# rpsR (Small ribosomal subunit protein bS18) in Bacteroides thetaiotaomicron

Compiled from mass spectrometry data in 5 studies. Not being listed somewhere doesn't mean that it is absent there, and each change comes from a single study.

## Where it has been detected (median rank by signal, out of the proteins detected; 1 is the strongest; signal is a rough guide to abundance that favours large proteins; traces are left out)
- cultured cells  rank 150 of 1900 (4 studies, 97 to 490)
- cultured cells (Bacteroides thetaiotaomicron with Agathobacter rectalis)  rank 160 of 2000 (1 study)

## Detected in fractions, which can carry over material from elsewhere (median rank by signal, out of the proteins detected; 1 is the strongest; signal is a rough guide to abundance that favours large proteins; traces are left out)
- cultured cells, membranes  rank 79 of 3200 (1 study)